**DEDD2 (DNA-binding death effector domain-containing protein 2) in Homo sapiens**

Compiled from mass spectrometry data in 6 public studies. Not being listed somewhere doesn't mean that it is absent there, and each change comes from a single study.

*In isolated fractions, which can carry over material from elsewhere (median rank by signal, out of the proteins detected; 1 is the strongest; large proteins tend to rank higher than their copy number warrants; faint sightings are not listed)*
H1299 cells, nuclear inclusions; #810 of 3300 (1 study)

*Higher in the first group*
human HFFF-TERT fibroblasts; C6L-deleted vs wild-type vaccinia virus infection (12 h): 1.6x (n=3)
human HFFF-TERT fibroblasts; MG132 (from 2 h after infection) vs no MG132, in vaccinia virus infection at 12 h: 11x (n=3)
human HT-1080 fibrosarcoma cells; elesclomol with CuCl2 vs vehicle (DMSO): 4.6x (n=3)
human IMR90 lung fibroblasts; replicative senescence vs proliferative, both treated with 8 uM Bortezomib for 4 h: quantified only in Senescent + Bortezomib (n=4)
human IMR90 lung fibroblasts; 8 uM Bortezomib (4 h) vs untreated, senescent cells: quantified only in Senescent + Bortezomib (n=4)

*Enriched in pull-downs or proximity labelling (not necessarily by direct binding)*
streptavidin BioID pull-downs from human Flp-In T-REx 293 cells; FlagBirA*-FBXO38 BioID vs FlagBirA* alone: 55x (n=2)
streptavidin pull-downs of biotinylated proteins from human RKO cells expressing TurboID-TRIM52 vs streptavidin pull-downs of biotinylated proteins from human RKO cells expressing TurboID-EGFP; TurboID-TRIM52 pull-down vs TurboID-EGFP pull-down, both with epoxomicin: quantified only in TRIM52 epoxomicin (n=3)